== IFT88 interactome in control human HEK293T cells, compared with a RAF1 control bait ==

IFT88 is a core subunit of intraflagellar transport complex B. Together with IFT52, IFT46 and the TTC30 paralogues, it forms the link between the two IFT-B subcomplexes. Strep/FLAG-tagged IFT88 was expressed in HEK293T cells treated with an empty Cas9 vector and purified on Strep-Tactin. Tagged RAF1 purified in the same way served as the specificity control.

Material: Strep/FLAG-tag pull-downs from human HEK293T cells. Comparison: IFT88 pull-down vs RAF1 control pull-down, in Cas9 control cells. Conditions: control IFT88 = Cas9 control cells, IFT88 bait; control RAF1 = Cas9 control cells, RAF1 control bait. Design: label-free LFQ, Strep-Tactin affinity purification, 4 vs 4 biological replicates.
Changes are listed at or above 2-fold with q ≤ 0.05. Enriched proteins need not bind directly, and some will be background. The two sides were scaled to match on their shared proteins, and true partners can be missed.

Of 2243 proteins tested, 19 were enriched.

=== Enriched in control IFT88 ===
gene	protein_name	factor	consistent_replicates
IFT88	Intraflagellar transport protein 88 homolog	1700x	4/4
IFT81	Intraflagellar transport protein 81 homolog	160x	4/4
IFT52	Intraflagellar transport protein 52 homolog	120x	4/4
IFT70A	Intraflagellar transport protein 70A	100x	4/4
CLUAP1	Clusterin-associated protein 1	60x	4/4
IFT74	Intraflagellar transport protein 74 homolog	56x	4/4
IFT46	Intraflagellar transport protein 46 homolog	48x	4/4
IFT22	Intraflagellar transport protein 22 homolog	41x	4/4
IFT57	Intraflagellar transport protein 57 homolog	39x	4/4
IFT56	Intraflagellar transport protein 56	25x	4/4
IFT172	Intraflagellar transport protein 172 homolog	19x	4/4
IFT27	Intraflagellar transport protein 27 homolog	10x	4/4
IFT25	Intraflagellar transport protein 25 homolog	7.4x	4/4
TRAF3IP1	TRAF3-interacting protein 1	7x	4/4
TMEM43	Transmembrane protein 43	3.4x	4/4
SAP18	Histone deacetylase complex subunit SAP18	2.6x	2/2
LCA5	Lebercilin	2.6x	4/4

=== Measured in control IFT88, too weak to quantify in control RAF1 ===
gene	name	replicates_detected
IFT70B	Intraflagellar transport protein 70B	4/4
IFT20	Intraflagellar transport protein 20 homolog	4/4

The overexpressed bait pulls down essentially the whole IFT-B complex, including IFT70A and IFT70B (the TTC30 paralogues) and the IFT-B2 subunits IFT172, IFT57, CLUAP1, TRAF3IP1 and IFT20. Lebercilin is co-purified only weakly. TMEM43 and SAP18 are modest enrichments outside the IFT machinery.